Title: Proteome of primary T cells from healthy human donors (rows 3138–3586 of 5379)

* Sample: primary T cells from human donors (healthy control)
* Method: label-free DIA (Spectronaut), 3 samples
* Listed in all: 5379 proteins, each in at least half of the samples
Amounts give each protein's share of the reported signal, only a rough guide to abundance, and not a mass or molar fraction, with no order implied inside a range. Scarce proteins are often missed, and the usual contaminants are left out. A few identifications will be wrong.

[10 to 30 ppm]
AACS (Acetoacetyl-CoA synthetase); ABCC1 (Multidrug resistance-associated protein 1); ACOX1 (Peroxisomal acyl-coenzyme A oxidase 1); ACY1 (Aminoacylase-1); ACYP2 (Acylphosphatase-2); ADISSP (Adipose-secreted signaling protein); ADO (2-aminoethanethiol dioxygenase); AGPAT3 (1-acyl-sn-glycerol-3-phosphate acyltransferase gamma); AKAP17A (A-kinase anchor protein 17A); ANAPC7 (Anaphase-promoting complex subunit 7); ANKRD17 (Ankyrin repeat domain-containing protein 17); AP1S2 (AP-1 complex subunit sigma-2); AP2S1 (AP-2 complex subunit sigma).
ARAP1 (Arf-GAP with Rho-GAP domain, ANK repeat and PH domain-containing protein 1); ARFGEF1 (Brefeldin A-inhibited guanine nucleotide-exchange protein 1); ARHGAP18 (Rho GTPase-activating protein 18); ARHGEF7 (Rho guanine nucleotide exchange factor 7); ARID2 (AT-rich interactive domain-containing protein 2); ARRB1 (Beta-arrestin-1); ARRDC1 (Arrestin domain-containing protein 1); ASL (Argininosuccinate lyase); ATE1 (Arginyl-tRNA--protein transferase 1); ATG16L1 (Autophagy-related protein 16-1); ATXN1 (Ataxin-1); AUH (Methylglutaconyl-CoA hydratase, mitochondrial); BCAP29 (B-cell receptor-associated protein 29).
BCKDK (Branched-chain alpha-ketoacid dehydrogenase kinase); BCL2 (Apoptosis regulator Bcl-2); BID (BH3-interacting domain death agonist); BTAF1 (TATA-binding protein-associated factor 172); C17orf75 (Protein Njmu-R1); CARMIL2 (Capping protein, Arp2/3 and myosin-I linker protein 2); CASP10 (Caspase-10); CC2D1A (Coiled-coil and C2 domain-containing protein 1A); CCDC12 (Coiled-coil domain-containing protein 12); CCM2 (Cerebral cavernous malformations 2 protein); CD7 (T-cell antigen CD7); CDC27 (Cell division cycle protein 27 homolog); CDK7 (Cyclin-dependent kinase 7).
CDK9 (Cyclin-dependent kinase 9); CEP135 (Centrosomal protein of 135 kDa); CEP55 (Centrosomal protein of 55 kDa); CHD1L (Chromodomain-helicase-DNA-binding protein 1-like); CIAO1 (Probable cytosolic iron-sulfur protein assembly protein CIAO1); CIB1 (Calcium and integrin-binding protein 1); CIZ1 (Cip1-interacting zinc finger protein); CLUH (Clustered mitochondria protein homolog); CMSS1 (Protein CMSS1); CNOT10 (CCR4-NOT transcription complex subunit 10); CNOT2 (CCR4-NOT transcription complex subunit 2); COG4 (Conserved oligomeric Golgi complex subunit 4); COMMD1 (COMM domain-containing protein 1).
COMMD6 (COMM domain-containing protein 6); COPG2 (Coatomer subunit gamma-2); COPS7A (COP9 signalosome complex subunit 7a); CORO1C (Coronin-1C); COX19 (Cytochrome c oxidase assembly protein COX19); COX20 (Cytochrome c oxidase assembly protein COX20, mitochondrial); CRIP1 (Cysteine-rich protein 1); CTH (Cystathionine gamma-lyase); CTPS2 (CTP synthase 2); CTR9 (RNA polymerase-associated protein CTR9 homolog); CXXC1 (CXXC-type zinc finger protein 1); CYRIA (CYFIP-related Rac1 interactor A); CZIB (CXXC motif containing zinc binding protein).
DCTD (Deoxycytidylate deaminase); DDA1 (DET1- and DDB1-associated protein 1); DDX10 (Probable ATP-dependent RNA helicase DDX10); DDX31 (ATP-dependent DNA helicase DDX31); DDX55 (ATP-dependent RNA helicase DDX55); DDX56 (Probable ATP-dependent RNA helicase DDX56); DHRS1 (Dehydrogenase/reductase SDR family member 1); DHRS4 (Dehydrogenase/reductase SDR family member 4); DHRS7B (Dehydrogenase/reductase SDR family member 7B); DHX37 (Probable ATP-dependent RNA helicase DHX37); DHX8 (ATP-dependent RNA helicase DHX8); DIMT1 (Dimethyladenosine transferase); DIP2B (Disco-interacting protein 2 homolog B).
DLGAP4 (Disks large-associated protein 4); DNAJB12 (DnaJ homolog subfamily B member 12); DNAJC1 (DnaJ homolog subfamily C member 1); DOK1 (Docking protein 1); DPAGT1 (UDP-N-acetylglucosamine--dolichyl-phosphate N-acetylglucosaminephosphotransferase); DTD1 (D-aminoacyl-tRNA deacylase 1); DUS3L (tRNA-dihydrouridine(47) synthase [NAD(P)(+)]-like); DYNLT1 (Dynein light chain Tctex-type 1); EEA1 (Early endosome antigen 1); EFR3A (Protein EFR3 homolog A); EGLN1 (Egl nine homolog 1); EIF2B2 (Translation initiation factor eIF2B subunit beta); EIF2B3 (Translation initiation factor eIF2B subunit gamma).
EMC7 (Endoplasmic reticulum membrane protein complex subunit 7); ERGIC3 (Endoplasmic reticulum-Golgi intermediate compartment protein 3); ERN1 (Serine/threonine-protein kinase/endoribonuclease IRE1); ETV6 (Transcription factor ETV6); EXOC3 (Exocyst complex component 3); EXOC8 (Exocyst complex component 8); FAF2 (FAS-associated factor 2); FAM120B (Constitutive coactivator of peroxisome proliferator-activated receptor gamma); FAM91A1 (Protein FAM91A1); FCHSD1 (F-BAR and double SH3 domains protein 1); FGFBP2 (Fibroblast growth factor-binding protein 2); FNBP4 (Formin-binding protein 4); FOXK1 (Forkhead box protein K1).
FOXRED1 (FAD-dependent oxidoreductase domain-containing protein 1); GAB2 (GRB2-associated-binding protein 2); GALK2 (N-acetylgalactosamine kinase); GALNT4 (Polypeptide N-acetylgalactosaminyltransferase 4); GCDH (Glutaryl-CoA dehydrogenase, mitochondrial); GEMIN4 (Gem-associated protein 4); GGA2 (ADP-ribosylation factor-binding protein GGA2); GOLGA2 (Golgin subfamily A member 2); GPATCH4 (G patch domain-containing protein 4); GPKOW (G-patch domain and KOW motifs-containing protein); GPRIN3 (G protein-regulated inducer of neurite outgrowth 3); GRWD1 (Glutamate-rich WD repeat-containing protein 1); GSK3A (Glycogen synthase kinase-3 alpha).
GTF2E2 (Transcription initiation factor IIE subunit beta); GTF2H2/GTF2H2C (General transcription factor IIH subunit 2); GTF2H4 (General transcription factor IIH subunit 4); GTF3C2 (General transcription factor 3C polypeptide 2); GTF3C3 (General transcription factor 3C polypeptide 3); GZMM (Granzyme M); HAX1 (HCLS1-associated protein X-1); HDAC6 (Protein deacetylase HDAC6); HEXIM1 (Protein HEXIM1); HGH1 (Protein HGH1 homolog); HIF1AN (Hypoxia-inducible factor 1-alpha inhibitor); HMGCL (Hydroxymethylglutaryl-CoA lyase, mitochondrial); HS2ST1 (Heparan sulfate 2-O-sulfotransferase 1).
HSDL1 (Inactive hydroxysteroid dehydrogenase-like protein 1); HVCN1 (Voltage-gated hydrogen channel 1); IGFLR1 (IGF-like family receptor 1); IL2RA (Interleukin-2 receptor subunit alpha); INF2 (Inverted formin-2); INTS1 (Integrator complex subunit 1); INTS10 (Integrator complex subunit 10); IRAK4 (Interleukin-1 receptor-associated kinase 4); IRF3 (Interferon regulatory factor 3); IRGQ (Immunity-related GTPase family Q protein); ISCA2 (Iron-sulfur cluster assembly 2 homolog, mitochondrial); ISCU (Iron-sulfur cluster assembly enzyme ISCU); ISY1 (Pre-mRNA-splicing factor ISY1 homolog).
KDSR (3-ketodihydrosphingosine reductase); KEAP1 (Kelch-like ECH-associated protein 1); KIAA1143 (Uncharacterized protein KIAA1143); KPNA3 (Importin subunit alpha-4); LAG3 (Lymphocyte activation gene 3 protein); LAMTOR2 (Ragulator complex protein LAMTOR2); LANCL2 (LanC-like protein 2); LARS2 (Leucine--tRNA ligase, mitochondrial); LAT (Linker for activation of T-cells family member 1); LCLAT1 (Lysocardiolipin acyltransferase 1); LDB1 (LIM domain-binding protein 1); LEO1 (RNA polymerase-associated protein LEO1); LHPP (Phospholysine phosphohistidine inorganic pyrophosphate phosphatase).
LMF2 (Lipase maturation factor 2); LPCAT2 (Lysophosphatidylcholine acyltransferase 2); LRCH2 (Leucine-rich repeat and calponin homology domain-containing protein 2); LSG1 (Large subunit GTPase 1 homolog); LSM1 (U6 snRNA-associated Sm-like protein LSm1); LTV1 (Protein LTV1 homolog); LUZP1 (Leucine zipper protein 1); LYRM7 (Complex III assembly factor LYRM7); LYSMD2 (LysM and putative peptidoglycan-binding domain-containing protein 2); MAIP1 (m-AAA protease-interacting protein 1, mitochondrial); MALT1 (Mucosa-associated lymphoid tissue lymphoma translocation protein 1); MAP1LC3B2/MAP1LC3B (Microtubule-associated protein 1 light chain 3 beta 2); MAP2K7 (Dual specificity mitogen-activated protein kinase kinase 7).
MAPK9 (Mitogen-activated protein kinase 9); MDC1 (Mediator of DNA damage checkpoint protein 1); MDP1 (Magnesium-dependent phosphatase 1); METTL14 (N(6)-adenosine-methyltransferase non-catalytic subunit METTL14); METTL3 (N(6)-adenosine-methyltransferase catalytic subunit METTL3); MLLT1 (Protein ENL); MMP25 (Matrix metalloproteinase-25); MMTAG2 (Multiple myeloma tumor-associated protein 2); MON2 (Protein MON2 homolog); MRPL2 (Large ribosomal subunit protein uL2m); MRPL3 (Large ribosomal subunit protein uL3m); MRPL30 (Large ribosomal subunit protein uL30m); MRPL55 (Large ribosomal subunit protein mL55).
MRPS14 (Small ribosomal subunit protein uS14m); MRPS2 (Small ribosomal subunit protein uS2m); MRPS24 (Small ribosomal subunit protein uS3m); MRPS35 (Small ribosomal subunit protein mS35); MRPS6 (Small ribosomal subunit protein bS6m); MSH3 (DNA mismatch repair protein Msh3); MSI2 (RNA-binding protein Musashi homolog 2); MTHFS (5-formyltetrahydrofolate cyclo-ligase); MTPAP (Poly(A) RNA polymerase, mitochondrial); MYO5A (Unconventional myosin-Va); NAA35 (N-alpha-acetyltransferase 35, NatC auxiliary subunit); NADSYN1 (Glutamine-dependent NAD(+) synthetase); NBAS (NBAS subunit of NRZ tethering complex).
NCAPD3 (Condensin-2 complex subunit D3); NCAPH2 (Condensin-2 complex subunit H2); NCDN (Neurochondrin); NCEH1 (Neutral cholesterol ester hydrolase 1); NDUFAF4 (NADH dehydrogenase [ubiquinone] 1 alpha subcomplex assembly factor 4); NDUFS6 (NADH dehydrogenase [ubiquinone] iron-sulfur protein 6, mitochondrial); NEDD9 (Enhancer of filamentation 1); NFATC2IP (NFATC2-interacting protein); NFRKB (Nuclear factor related to kappa-B-binding protein); NFU1 (NFU1 iron-sulfur cluster scaffold homolog, mitochondrial); NIP7 (60S ribosome subunit biogenesis protein NIP7 homolog); NIT1 (Deaminated glutathione amidase); NKAP (NF-kappa-B-activating protein).
NLRC3 (NLR family CARD domain-containing protein 3); NMD3 (60S ribosomal export protein NMD3); NOC4L (Nucleolar complex protein 4 homolog); NOL10 (Nucleolar protein 10); NOL6 (Nucleolar protein 6); NPC1 (NPC intracellular cholesterol transporter 1); NPM3 (Nucleoplasmin-3); NR3C1 (Glucocorticoid receptor); NSMCE4A (Non-structural maintenance of chromosomes element 4 homolog A); NTPCR (Cancer-related nucleoside-triphosphatase); NUB1 (NEDD8 ultimate buster 1); NUFIP2 (FMR1-interacting protein NUFIP2); NVL (Nuclear valosin-containing protein-like).
OGA (Protein O-GlcNAcase); ORC2 (Origin recognition complex subunit 2); ORC4 (Origin recognition complex subunit 4); ORM1 (Alpha-1-acid glycoprotein 1); P2RX4 (P2X purinoceptor 4); P2RY8 (S-geranylgeranyl-glutathione receptor P2RY8); PCCA (Propionyl-CoA carboxylase alpha chain, mitochondrial); PDE6D (Retinal rod rhodopsin-sensitive cGMP 3',5'-cyclic phosphodiesterase subunit delta); PDXDC1 (Pyridoxal-dependent decarboxylase domain-containing protein 1); PET100 (Protein PET100 homolog, mitochondrial); PEX14 (Peroxisomal membrane protein PEX14); PFDN5 (Prefoldin subunit 5); PFKM (ATP-dependent 6-phosphofructokinase, muscle type).
PHAX (Phosphorylated adapter RNA export protein); PHF23 (PHD finger protein 23); PHKB (Phosphorylase b kinase regulatory subunit beta); PHYKPL (5-phosphohydroxy-L-lysine phospho-lyase); PIGT (GPI-anchor transamidase component PIGT); PIK3C3 (Phosphatidylinositol 3-kinase catalytic subunit type 3); PLD3 (5'-3' exonuclease PLD3); PLSCR3 (Phospholipid scramblase 3); PLXNA1 (Plexin-A1); PNO1 (RNA-binding protein PNO1); POGLUT2 (Protein O-glucosyltransferase 2); POGLUT3 (Protein O-glucosyltransferase 3); POLD4 (DNA polymerase delta subunit 4).
POLR1B (DNA-directed RNA polymerase I subunit RPA2); POLR1G (DNA-directed RNA polymerase I subunit RPA34); POR (NADPH--cytochrome P450 reductase); PPIL2 (RING-type E3 ubiquitin-protein ligase PPIL2); PPP1R11 (E3 ubiquitin-protein ligase PPP1R11); PPP1R21 (Protein phosphatase 1 regulatory subunit 21); PRIM1 (DNA primase small subunit); PRKACA (cAMP-dependent protein kinase catalytic subunit alpha); PRPSAP1 (Phosphoribosyl pyrophosphate synthase-associated protein 1); PSME3IP1 (PSME3-interacting protein); PTDSS1 (Phosphatidylserine synthase 1); PTGR3 (Prostaglandin reductase 3); PTPN23 (Tyrosine-protein phosphatase non-receptor type 23).
QTRT2 (Queuine tRNA-ribosyltransferase accessory subunit 2); RAB39B (Ras-related protein Rab-39B); RABGAP1 (Rab GTPase-activating protein 1); RABL3 (Rab-like protein 3); RAP1GAP2 (Rap1 GTPase-activating protein 2); RASGRP2 (RAS guanyl-releasing protein 2); RBBP5 (Retinoblastoma-binding protein 5); RBM12B (RNA-binding protein 12B); REPS1 (RalBP1-associated Eps domain-containing protein 1); RETREG3 (Reticulophagy regulator 3); RFX5 (DNA-binding protein RFX5); RGS3 (Regulator of G-protein signaling 3); RHOT1 (Mitochondrial Rho GTPase 1).
RMND1 (Required for meiotic nuclear division protein 1 homolog); RPL7L1 (Ribosomal protein uL30-like); RPS4Y1 (Small ribosomal subunit protein eS4, Y isoform 1); RRAGC (Ras-related GTP-binding protein C); RSF1 (Remodeling and spacing factor 1); RWDD1 (RWD domain-containing protein 1); RWDD4 (RWD domain-containing protein 4); SAP130 (Histone deacetylase complex subunit SAP130); SCCPDH (Saccharopine dehydrogenase-like oxidoreductase); SCRN2 (Secernin-2); SDHC (Succinate dehydrogenase cytochrome b560 subunit, mitochondrial); SEC24B (Protein transport protein Sec24B); SEC24D (Protein transport protein Sec24D).
SELENOH (Selenoprotein H); SENP3 (Sentrin-specific protease 3); SETD1A (Histone-lysine N-methyltransferase SETD1A); SHC1 (SHC-transforming protein 1); SHFL (Shiftless antiviral inhibitor of ribosomal frameshifting protein); SIRPG (Signal-regulatory protein gamma); SLC30A7 (Zinc transporter 7); SLC35B2 (Adenosine 3'-phospho 5'-phosphosulfate transporter 1); SLC9A6 (Sodium/hydrogen exchanger 6); SNF8 (Vacuolar-sorting protein SNF8); SNTB1 (Beta-1-syntrophin); SNTB2 (Beta-2-syntrophin); SP110 (Sp110 nuclear body protein).
SRP19 (Signal recognition particle 19 kDa protein); STARD3 (StAR-related lipid transfer protein 3); STARD3NL (STARD3 N-terminal-like protein); STRN4 (Striatin-4); SYF2 (Pre-mRNA-splicing factor SYF2); SYTL2 (Synaptotagmin-like protein 2); SYTL3 (Synaptotagmin-like protein 3); TAB2 (TGF-beta-activated kinase 1 and MAP3K7-binding protein 2); TATDN1 (Deoxyribonuclease TATDN1); TBC1D17 (TBC1 domain family member 17); TBC1D2B (TBC1 domain family member 2B); TBCC (Tubulin-specific chaperone C); TBL1XR1 (F-box-like/WD repeat-containing protein TBL1XR1).
TBX21 (T-box transcription factor TBX21); TCIRG1 (V-type proton ATPase 116 kDa subunit a 3); TDRD3 (Tudor domain-containing protein 3); TESPA1 (Protein TESPA1); TGOLN2 (Trans-Golgi network integral membrane protein 2); THEM4 (Acyl-coenzyme A thioesterase THEM4); THOC5 (THO complex subunit 5); TIMM9 (Mitochondrial import inner membrane translocase subunit Tim9); TMEM11 (Transmembrane protein 11, mitochondrial); TMX2 (Thioredoxin-related transmembrane protein 2); TNIK (TRAF2 and NCK-interacting protein kinase); TNPO2 (Transportin-2); TOM1 (Target of Myb1 membrane trafficking protein).
TP53RK (EKC/KEOPS complex subunit TP53RK); TRAF5 (TNF receptor-associated factor 5); TRAPPC5 (Trafficking protein particle complex subunit 5); TRGC2 (T cell receptor gamma constant 2); TRIM22 (E3 ubiquitin-protein ligase TRIM22); TRIM38 (E3 ubiquitin-protein ligase TRIM38); TRIM56 (E3 ubiquitin-protein ligase TRIM56); TSPAN14 (Tetraspanin-14); TTC19 (Tetratricopeptide repeat protein 19, mitochondrial); TTC27 (Tetratricopeptide repeat protein 27); TUBGCP2 (Gamma-tubulin complex component 2); TYK2 (Non-receptor tyrosine-protein kinase TYK2); UBE2A (Ubiquitin-conjugating enzyme E2 A).
UBE2C (Ubiquitin-conjugating enzyme E2 C); UBE2H (Ubiquitin-conjugating enzyme E2 H); UBE2J1 (Ubiquitin-conjugating enzyme E2 J1); UBE2T (Ubiquitin-conjugating enzyme E2 T); UBE2Z (Ubiquitin-conjugating enzyme E2 Z); UBE4A (Ubiquitin conjugation factor E4 A); UBL3 (Ubiquitin-like protein 3); UBR5 (E3 ubiquitin-protein ligase UBR5); UPF3B (Regulator of nonsense transcripts 3B); URB1 (Nucleolar pre-ribosomal-associated protein 1); UROD (Uroporphyrinogen decarboxylase); USP28 (Ubiquitin carboxyl-terminal hydrolase 28); USP48 (Ubiquitin carboxyl-terminal hydrolase 48).
USP8 (Ubiquitin carboxyl-terminal hydrolase 8); UTP4 (U3 small nucleolar RNA-associated protein 4 homolog); UTP6 (U3 small nucleolar RNA-associated protein 6 homolog); UTRN (Utrophin); UXT (Protein UXT); VAMP5 (Vesicle-associated membrane protein 5); VAMP7 (Vesicle-associated membrane protein 7); VPS33A (Vacuolar protein sorting-associated protein 33A); VPS37A (Vacuolar protein sorting-associated protein 37A); WASHC3 (WASH complex subunit 3); WASHC5 (WASH complex subunit 5); WDFY1 (WD repeat and FYVE domain-containing protein 1); WDR4 (tRNA (guanine-N(7)-)-methyltransferase non-catalytic subunit WDR4).
WDR6 (tRNA (34-2'-O)-methyltransferase regulator WDR6); WDR74 (WD repeat-containing protein 74); WDR77 (Methylosome protein WDR77); WDR91 (WD repeat-containing protein 91); YIPF4 (Protein YIPF4); YME1L1 (ATP-dependent zinc metalloprotease YME1L1); ZBTB11 (Zinc finger and BTB domain-containing protein 11); ZNF598 (E3 ubiquitin-protein ligase ZNF598); ZNRD2 (Protein ZNRD2); ZNRF2 (E3 ubiquitin-protein ligase ZNRF2).

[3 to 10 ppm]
ABHD16A (Phosphatidylserine lipase ABHD16A); AK6 (Adenylate kinase isoenzyme 6); ARMCX3 (Armadillo repeat-containing X-linked protein 3); ATG2B (Autophagy-related protein 2 homolog B); BAG5 (BAG family molecular chaperone regulator 5); BCL9L (B-cell CLL/lymphoma 9-like protein); BOLA3 (BolA-like protein 3); C4A/C4B (Complement C4-A); CASP7 (Caspase-7); CCDC137 (Coiled-coil domain-containing protein 137); CCNK (Cyclin-K).
CCNY (Cyclin-Y); CD8B2/CD8B (T-cell surface glycoprotein CD8 beta-2 chain); CDKN1B (Cyclin-dependent kinase inhibitor 1B); CEP97 (Centrosomal protein of 97 kDa); CHD2 (Chromodomain-helicase-DNA-binding protein 2); CHD3 (Chromodomain-helicase-DNA-binding protein 3); CHMP3 (Charged multivesicular body protein 3); CILP (Cartilage intermediate layer protein 1); COA4 (Cytochrome c oxidase assembly factor 4 homolog, mitochondrial); COG2 (Conserved oligomeric Golgi complex subunit 2); CRYL1 (Lambda-crystallin homolog).
CYB5A (Cytochrome b5); DENND4A (C-myc promoter-binding protein); DGKZ (Diacylglycerol kinase zeta); DNAJC11 (DnaJ homolog subfamily C member 11); DSP (Desmoplakin); EXOC6B (Exocyst complex component 6B); EXOSC2 (Exosome complex component RRP4); FASTKD5 (FAST kinase domain-containing protein 5, mitochondrial); FCHO1 (F-BAR domain only protein 1); FNTA (Protein farnesyltransferase/geranylgeranyltransferase type-1 subunit alpha); FYCO1 (FYVE and coiled-coil domain-containing protein 1).
GALNT3 (Polypeptide N-acetylgalactosaminyltransferase 3); GGA1 (ADP-ribosylation factor-binding protein GGA1); GPATCH8 (G patch domain-containing protein 8); HLA-DQA1 (HLA class II histocompatibility antigen, DQ alpha 1 chain); HMGN2 (Non-histone chromosomal protein HMG-17); KLF13 (Krueppel-like factor 13); L2HGDH (L-2-hydroxyglutarate dehydrogenase, mitochondrial); LRCH1 (Leucine-rich repeat and calponin homology domain-containing protein 1); MPDU1 (Mannose-P-dolichol utilization defect 1 protein); MRPS11 (Small ribosomal subunit protein uS11m); MTX2 (Metaxin-2).
MYCBP2 (E3 ubiquitin-protein ligase MYCBP2); NFYA (Nuclear transcription factor Y subunit alpha); NSMCE1 (Non-structural maintenance of chromosomes element 1 homolog); OPA3 (Optic atrophy 3 protein); PAK1IP1 (p21-activated protein kinase-interacting protein 1); PARP12 (Protein mono-ADP-ribosyltransferase PARP12); PDLIM1 (PDZ and LIM domain protein 1); PDPK1 (3-phosphoinositide-dependent protein kinase 1); PHC3 (Polyhomeotic-like protein 3); PIGU (GPI-anchor transamidase component PIGU); POLR2D (DNA-directed RNA polymerase II subunit RPB4).
PPHLN1 (Periphilin-1); PPM1F (Protein phosphatase 1F); PRKD2 (Serine/threonine-protein kinase D2); RCOR1 (REST corepressor 1); RELB (Transcription factor RelB); RPS19BP1 (Active regulator of SIRT1); SLC39A11 (Zinc transporter ZIP11); SMC6 (Structural maintenance of chromosomes protein 6); SPIN1 (Spindlin-1); SPOUT1 (28S rRNA (uridine-N(3))-methyltransferase); TDRKH (Tudor and KH domain-containing protein).
TFIP11 (Tuftelin-interacting protein 11); TNFRSF8 (Tumor necrosis factor receptor superfamily member 8); UBXN7 (UBX domain-containing protein 7); UCKL1 (Uridine-cytidine kinase-like 1); USP11 (Ubiquitin carboxyl-terminal hydrolase 11); UTP15 (U3 small nucleolar RNA-associated protein 15 homolog); WDR48 (WD repeat-containing protein 48); WRNIP1 (ATPase WRNIP1); ZNF428 (Zinc finger protein 428).